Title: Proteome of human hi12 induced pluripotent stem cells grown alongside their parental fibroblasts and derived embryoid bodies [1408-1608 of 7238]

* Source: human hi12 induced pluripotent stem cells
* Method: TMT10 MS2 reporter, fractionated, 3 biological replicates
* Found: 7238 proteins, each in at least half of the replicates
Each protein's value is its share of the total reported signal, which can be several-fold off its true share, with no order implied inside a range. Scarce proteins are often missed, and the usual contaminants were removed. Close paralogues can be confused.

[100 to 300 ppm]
AARSD1 (Alanyl-tRNA editing protein Aarsd1); ACAT1 (Acetyl-CoA acetyltransferase, mitochondrial); AMPD2 (AMP deaminase 2); ANAPC7 (Anaphase-promoting complex subunit 7); ARHGAP1 (Rho GTPase-activating protein 1); ARPC2 (Actin-related protein 2/3 complex subunit 2); ATP13A1 (Endoplasmic reticulum transmembrane helix translocase); ATP5PO (ATP synthase peripheral stalk subunit OSCP, mitochondrial); ATXN2 (Ataxin-2); BAIAP2L1 (BAR/IMD domain-containing adapter protein 2-like 1); BANF1 (Barrier-to-autointegration factor); BCAM (Basal cell adhesion molecule); BCAR1 (Breast cancer anti-estrogen resistance protein 1); BCCIP (BRCA2 and CDKN1A-interacting protein); BCOR (BCL-6 corepressor); BNIP1 (Vesicle transport protein SEC20); CAMSAP1 (Calmodulin-regulated spectrin-associated protein 1); CC2D1A (Coiled-coil and C2 domain-containing protein 1A); CCDC86 (Coiled-coil domain-containing protein 86); CDK1 (Cyclin-dependent kinase 1); CHD2 (Chromodomain-helicase-DNA-binding protein 2); CHORDC1 (Cysteine and histidine-rich domain-containing protein 1); CLDN6 (Claudin-6); CLIC1 (Chloride intracellular channel protein 1); COIL (Coilin); COPG2 (Coatomer subunit gamma-2); CORO1B (Coronin-1B); COX4I1 (Cytochrome c oxidase subunit 4 isoform 1, mitochondrial).
CPNE1 (Copine-1); CPOX (Oxygen-dependent coproporphyrinogen-III oxidase, mitochondrial); CPSF3 (Cleavage and polyadenylation specificity factor subunit 3); CRMP1 (Dihydropyrimidinase-related protein 1); CSTF1 (Cleavage stimulation factor subunit 1); CTR9 (RNA polymerase-associated protein CTR9 homolog); CYRIB (CYFIP-related Rac1 interactor B); DNAJC3 (DnaJ homolog subfamily C member 3); DTYMK (Thymidylate kinase); DYNC1LI1 (Cytoplasmic dynein 1 light intermediate chain 1); EHMT1 ([histone H3]-lysine(9) N-methyltransferase); ELP1 (Elongator complex protein 1); EMC1 (ER membrane protein complex subunit 1); EMG1 (Ribosomal RNA small subunit methyltransferase NEP1); EPCAM (Epithelial cell adhesion molecule); EPHX1 (Epoxide hydrolase 1); ERH (Enhancer of rudimentary homolog); ESRP2 (Epithelial splicing regulatory protein 2); ETFB (Electron transfer flavoprotein subunit beta); EXOC1 (Exocyst complex component 1); EXOC2 (Exocyst complex component 2); EXOSC9 (Exosome complex component RRP45); FAT1 (Protocadherin Fat 1); FHOD1 (FH1/FH2 domain-containing protein 1); FIP1L1; FYCO1 (FYVE and coiled-coil domain-containing protein 1); GALNT7 (N-acetylgalactosaminyltransferase 7); GIGYF1 (GRB10-interacting GYF protein 1).
GLO1 (Lactoylglutathione lyase); GNAI2 (Guanine nucleotide-binding protein G(i) subunit alpha-2); GOLGA5 (Golgin subfamily A member 5); GOLPH3 (Golgi phosphoprotein 3); GPS1 (COP9 signalosome complex subunit 1); GPT2 (Alanine aminotransferase 2); H1-3 (Histone H1.3); HIBCH (3-hydroxyisobutyryl-CoA hydrolase, mitochondrial); HMGA1 (High mobility group protein HMG-I/HMG-Y); IDH3A (Isocitrate dehydrogenase [NAD] subunit alpha, mitochondrial); INA (Alpha-internexin); JARID2 (Protein Jumonji); JPT2 (Jupiter microtubule associated homolog 2); KIFBP (KIF-binding protein); KIFC1 (Kinesin-like protein KIFC1); KNOP1 (Lysine-rich nucleolar protein 1); KPNA6 (Importin subunit alpha-7); LBR (Delta(14)-sterol reductase LBR); LCMT1 (Leucine carboxyl methyltransferase 1); LEMD2 (LEM domain-containing protein 2); LIN28B (Protein lin-28 homolog B); LLGL1 (Lethal(2) giant larvae protein homolog 1); LPCAT1 (Lysophosphatidylcholine acyltransferase 1); LSM14B (Protein LSM14 homolog B); LSM4 (U6 snRNA-associated Sm-like protein LSm4); LSR (Lipolysis-stimulated lipoprotein receptor); LTN1 (E3 ubiquitin-protein ligase listerin); MAD2L1 (Mitotic spindle assembly checkpoint protein MAD2A).
MAGOH (Protein mago nashi homolog); MAN2A1 (Alpha-mannosidase 2); MAP3K4 (Mitogen-activated protein kinase kinase kinase 4); MAP7D1 (MAP7 domain-containing protein 1); MCMBP (Mini-chromosome maintenance complex-binding protein); MIS18BP1 (Mis18-binding protein 1); MLEC (Malectin); MORF4L1 (Mortality factor 4-like protein 1); MRPL3 (Large ribosomal subunit protein uL3m); MRPS15 (Small ribosomal subunit protein uS15m); MRPS22 (Small ribosomal subunit protein mS22); MT1G (Metallothionein-1G); MVD (Diphosphomevalonate decarboxylase); MYCBP2 (E3 ubiquitin-protein ligase MYCBP2); MYO5A (Unconventional myosin-Va); N4BP2 (NEDD4-binding protein 2); NAA10 (N-alpha-acetyltransferase 10); NAPA (Alpha-soluble NSF attachment protein); NAPG (Gamma-soluble NSF attachment protein); NELFA (Negative elongation factor A); NELFE (Negative elongation factor E); NEMF (Ribosome quality control complex subunit NEMF); NMT1 (Glycylpeptide N-tetradecanoyltransferase 1); NOL10 (Nucleolar protein 10); NOP16 (Nucleolar protein 16); NT5C2 (Cytosolic purine 5'-nucleotidase); NUDCD1 (NudC domain-containing protein 1); NUDT21 (Cleavage and polyadenylation specificity factor subunit 5).
NUP85 (Nuclear pore complex protein Nup85); OGFOD1 (Prolyl 3-hydroxylase OGFOD1); P3H1 (Prolyl 3-hydroxylase 1); PCYT1A (Choline-phosphate cytidylyltransferase A); PDE5A (cGMP-specific 3',5'-cyclic phosphodiesterase); PELO (Protein pelota homolog); PHLDB1 (Pleckstrin homology-like domain family B member 1); PLK1 (Serine/threonine-protein kinase PLK1); PLRG1 (Pleiotropic regulator 1); PLS1 (Plastin-1); PML (Protein PML); POGZ (Pogo transposable element with ZNF domain); PPIL1 (Peptidyl-prolyl cis-trans isomerase-like 1); PPP1R10 (Serine/threonine-protein phosphatase 1 regulatory subunit 10); PRDX2 (Peroxiredoxin-2); PRP4K (Serine/threonine-protein kinase PRP4 homolog); PSMA2 (Proteasome subunit alpha type-2); PSMB2 (Proteasome subunit beta type-2); PSMD7 (26S proteasome non-ATPase regulatory subunit 7); PSMD8 (26S proteasome non-ATPase regulatory subunit 8); PSME1 (Proteasome activator complex subunit 1); PSME2 (Proteasome activator complex subunit 2); PYM1 (Partner of Y14 and mago); RAB11B (Ras-related protein Rab-11B); RAB18 (Ras-related protein Rab-18); RAB7A (Ras-related protein Rab-7a); RBM17 (Splicing factor 45); RBM34 (RNA-binding protein 34).
RBM39 (RNA-binding protein 39); RFC2 (Replication factor C subunit 2); RFC4 (Replication factor C subunit 4); RNF214 (RING finger protein 214); RPL14 (Large ribosomal subunit protein eL14); RPL18 (Large ribosomal subunit protein eL18); RPL8 (Large ribosomal subunit protein uL2); RPS15 (Small ribosomal subunit protein uS19); RPS24 (Small ribosomal subunit protein eS24); RRP9 (U3 small nucleolar RNA-interacting protein 2); SBDS (Ribosome maturation protein SBDS); SCAF11 (Protein SCAF11); SCAF4 (SR-related and CTD-associated factor 4); SCAF8 (SR-related and CTD-associated factor 8); SDE2 (Splicing regulator SDE2); SEC16A (Protein transport protein Sec16A); SEC23B (Protein transport protein Sec23B); SEC63 (Translocation protein SEC63 homolog); SETD2 (Histone-lysine N-methyltransferase SETD2); SETD3 (Actin-histidine N-methyltransferase); SETX (Probable helicase senataxin); SLC2A1 (Solute carrier family 2, facilitated glucose transporter member 1); SLC39A10 (Zinc transporter ZIP10); SMPD4 (Sphingomyelin phosphodiesterase 4); SQLE (Squalene monooxygenase); SRP14 (Signal recognition particle 14 kDa protein); SRSF10 (Serine/arginine-rich splicing factor 10); SRSF9 (Serine/arginine-rich splicing factor 9).
STK24 (Serine/threonine-protein kinase 24); STOML2 (Stomatin-like protein 2, mitochondrial); STRN (Striatin); TAF15 (TATA-binding protein-associated factor 2N); TBCC (Tubulin-specific chaperone C); TJAP1 (Tight junction-associated protein 1); TMA16 (Translation machinery-associated protein 16); TNRC6B (Trinucleotide repeat-containing gene 6B protein); TRIO (Triple functional domain protein); TRIOBP (TRIO and F-actin-binding protein); TRMT1 (tRNA (guanine(26)-N(2))-dimethyltransferase); TXNDC12 (Thioredoxin domain-containing protein 12); U2AF1 (Splicing factor U2AF 35 kDa subunit); UBE2K (Ubiquitin-conjugating enzyme E2 K); UBE2V1 (Ubiquitin-conjugating enzyme E2 variant 1); UCHL3 (Ubiquitin carboxyl-terminal hydrolase isozyme L3); UHRF1 (E3 ubiquitin-protein ligase UHRF1); USP15 (Ubiquitin carboxyl-terminal hydrolase 15); USP24 (Ubiquitin carboxyl-terminal hydrolase 24); USP39 (Ubiquitin carboxyl-terminal hydrolase 39); USP48 (Ubiquitin carboxyl-terminal hydrolase 48); WASHC2C (WASH complex subunit 2C); WDR11 (WD repeat-containing protein 11); WDR33 (pre-mRNA 3' end processing protein WDR33); WDR70 (WD repeat-containing protein 70); XPO4 (Exportin-4); XRN1 (5'-3' exoribonuclease 1); YKT6 (Synaptobrevin homolog YKT6).
YWHAB (14-3-3 protein beta/alpha); ZFC3H1 (Zinc finger C3H1 domain-containing protein); ZMAT2 (Zinc finger matrin-type protein 2); ZNF532 (Zinc finger protein 532); ZYX (Zyxin).